CHRDL1 Chordin-like protein 1, Homo sapiens

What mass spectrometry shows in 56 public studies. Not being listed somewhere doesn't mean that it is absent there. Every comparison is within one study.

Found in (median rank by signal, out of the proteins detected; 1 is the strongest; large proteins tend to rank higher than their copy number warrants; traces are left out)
  lens capsule: no. 30 of 680 (2 studies, 29 to 32)
  anterior lens capsule: no. 460 of 5500 (1 study)
  vitreous humor: no. 170 of 590 (2 studies, 160 to 180)
  aqueous humor: no. 180 of 700 (7 studies, 82 to 260)
  amniotic fluid: no. 320 of 1800 (1 study)
  cerebrospinal fluid: no. 440 of 970 (14 studies, middle half 360 to 580)
  lens: no. 600 of 980 (1 study)
  telencephalic organoids: no. 2400 of 5900 (1 study)
  subcutaneous adipose tissue: no. 2200 of 3900 (1 study)
  BT-549 cells: no. 3500 of 7500 (1 study)
  iPSC-derived astrocytes: no. 3200 of 6000 (2 studies, 2800 to 3600)
  cerebral organoids: no. 3700 of 7800 (1 study)
  neurons: no. 3300 of 5800 (1 study)
  double-positive cells: no. 3400 of 5800 (1 study)
  thoracic aorta: no. 3800 of 6800 (1 study)
  neural progenitor cells: no. 3900 of 5700 (1 study)

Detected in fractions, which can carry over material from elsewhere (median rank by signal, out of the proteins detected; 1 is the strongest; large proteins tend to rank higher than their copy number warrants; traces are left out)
  ASC52telo cells, extracellular vesicles: no. 120 of 3700 (1 study)
  iPSC-derived astrocytes, culture medium: no. 120 of 3100 (1 study)
  adipocytes, culture medium: no. 94 of 1600 (1 study)
  hTERT-RPE1 cells, culture medium: no. 130 of 540 (1 study)
  Man-13 embryonic stem cells, culture medium: no. 290 of 2300 (1 study)
  aqueous humor, depleted of abundant proteins: no. 150 of 530 (1 study)
  cerebrospinal fluid, extracellular vesicles: no. 290 of 1300 (1 study)
  WI-26 fibroblasts, culture medium: no. 470 of 2000 (1 study)
  glioblastoma cells, culture medium: no. 570 of 2300 (1 study)
  MDA-MB-231 cells, culture medium: no. 710 of 3000 (1 study)

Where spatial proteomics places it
  cytosol (UniProt gives secreted): SGBS preadipocytes

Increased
  osteogenic induction for 14 days vs growth medium (day 0), mock control cells [human ASC/TERT1 adipose-derived mesenchymal stem cells carrying an empty vector]: quantified only in mock day 14 (n=3)
  cortical organoids (IDMA medium) vs undifferentiated iPSCs [10-week cortical organoids differentiated from human induced pluripotent stem cells vs human induced pluripotent stem cells (UCLiOO017-A-1 line)]: 44-fold (n=3)
  cortical organoids (BrainPhys medium) vs undifferentiated iPSCs [10-week cortical organoids differentiated from human induced pluripotent stem cells vs human induced pluripotent stem cells (UCLiOO017-A-1 line)]: 40-fold (n=3)
  embryoid body differentiation vs undifferentiated stem cells [embryoid bodies differentiated from human H9 embryonic stem cells vs human H9 embryonic stem cells]: 1.6-fold (n=3)
  day 8 vs day 0 of neuronal induction, 3D culture [human ReNcell neural stem cells differentiated into neurons]: 2.5-fold (n=2)
  day 18 vs day 0 of neuronal induction, 3D culture [human ReNcell neural stem cells differentiated into neurons]: 4-fold (n=2)
  palbociclib alone (enlarged) vs palbociclib plus Torin1 for 6 days [human RPE1 cells arrested in G1 with palbociclib]: 2.3-fold (n=3)
  enlarged cells vs contact-inhibited cells, both in palbociclib for 6 days [human RPE1 cells arrested in G1 with palbociclib]: 2.1-fold (n=3)
  day 60 vs day 40 [intact dorsal forebrain-enriched telencephalic organoids grown from human H9 embryonic stem cells]: 1.5-fold (n=3)
  day 90 vs day 60 [intact dorsal forebrain-enriched telencephalic organoids grown from human H9 embryonic stem cells]: 1.3-fold (n=3)

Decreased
  triple-negative breast tumor vs matched adjacent non-tumor tissue [surgically resected breast tissue from patients with triple-negative breast cancer]: 6.4-fold (n=9)
  0.1% blood spike-in vs no blood [cerebrospinal fluid from human donors]: 2.3-fold (n=4)
  1% blood spike-in vs no blood [cerebrospinal fluid from human donors]: 14-fold (n=4)
  TNFα and IL-1β stimulation (14 days) vs unstimulated [small extracellular vesicles from the supernatant of human iPSC-derived astrocytes]: 1.8-fold (n=5)
  TGF-β1 (96 h) vs untreated [culture medium of human kidney PDGFRβ+ mesenchymal cells]: 1.4-fold (n=3)
  large cell carcinoma vs adenocarcinoma [early-stage non-small cell lung cancer tumours]: 1.5-fold (n=22)
  TGF-β1 vs untreated [conditioned medium of human LX-2 hepatic stellate cell line]: 2-fold (n=4)
  10 µM TCBPA vs DMSO (8 days) [in vitro differentiated human SGBS adipocytes]: 1.7-fold (n=4)
  GRASP55 knockout vs wild type [secreted proteins in culture medium of human WI-26 fibroblasts]: 4.9-fold (n=4)

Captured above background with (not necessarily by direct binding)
  AHA-labeled newly synthesized protein enrichment vs methionine-only negative control, both untreated [newly synthesized proteins enriched by click chemistry from culture medium of human A375 melanoma cells]: quantified only in AHA control (n=4)

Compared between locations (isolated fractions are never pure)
  extracellular vesicles vs input CSF [Homo sapiens cerebrospinal fluid]: 2.8-fold higher (n=2, technical repeats)
  whole adipose tissue vs stromal vascular fraction [Homo sapiens]: 4.1-fold higher (n=7)

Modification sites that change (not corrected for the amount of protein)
  S185 phosphorylation (Q9BU40): 2 µM rosiglitazone vs solvent control [differentiated human SGBS adipocytes at day 12]: 6.6-fold higher (n=4)
  S185 phosphorylation (Q9BU40): differentiated adipocytes (solvent) vs preadipocytes [differentiated human SGBS adipocytes at day 12 vs human SGBS preadipocytes]: quantified only in solvent (n=4)
  S431 and/or S432 phosphorylation (Q9BU40): SCF (8 min) vs untreated [human skin-derived mast cells cultured from skin]: 3.4-fold lower (n=3)